PPOX2 Protoporphyrinogen oxidase 2, chloroplastic/mitochondrial in Arabidopsis thaliana

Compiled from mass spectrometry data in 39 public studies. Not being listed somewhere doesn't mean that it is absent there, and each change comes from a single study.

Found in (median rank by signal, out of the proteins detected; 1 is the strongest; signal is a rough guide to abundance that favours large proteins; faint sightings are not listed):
leaf epidermis (Arabidopsis thaliana with Fusarium graminearum) [no. 1400 of 3600 (1 study)]
seedling [no. 1800 of 4800 (14 studies, middle half 1600 to 2400)]
cultured cells [no. 1800 of 4700 (2 studies)]
leaf [no. 1600 of 2900 (6 studies, 530 to 2300)]
cell suspension culture [no. 2100 of 4800 (1 study)]
seed [no. 2800 of 7800 (1 study)]
rosette [no. 2200 of 4600 (2 studies, 2100 to 2400)]
shoot [no. 2400 of 5200 (4 studies, 2000 to 3100)]
root [no. 2700 of 5700 (6 studies, 1900 to 4200)]
whole plant [no. 2500 of 4600 (5 studies, 1700 to 5400)]
leaf epidermis [no. 2400 of 3700 (1 study)]

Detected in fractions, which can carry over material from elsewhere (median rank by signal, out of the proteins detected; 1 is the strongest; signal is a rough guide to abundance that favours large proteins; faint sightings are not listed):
seed, polysomes [no. 860 of 5300 (1 study)]
seed, monosomes [no. 1600 of 6300 (1 study)]

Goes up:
pNHP2 line vs wild type [leaves of 28-day-old Arabidopsis thaliana plants]: 1.6× (n=3)
carbon starvation vs control with carbon, in atg5 knockout [Arabidopsis thaliana plants]: 1.5× (n=4)
nitrogen starvation vs control with nitrogen, in atg7 knockout [Arabidopsis thaliana plants]: 1.5× (n=4)
carbon starvation vs control with carbon, in atg8 nine-gene mutant [Arabidopsis thaliana plants]: 1.8× (n=4)

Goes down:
imbibed (48 h) vs after-ripened seeds, monosomal fraction [seeds of Arabidopsis thaliana accession Cvi-0]: 1.9× (n=3)
carbon starvation vs control with carbon, in atg7 knockout [Arabidopsis thaliana plants]: 2× (n=4)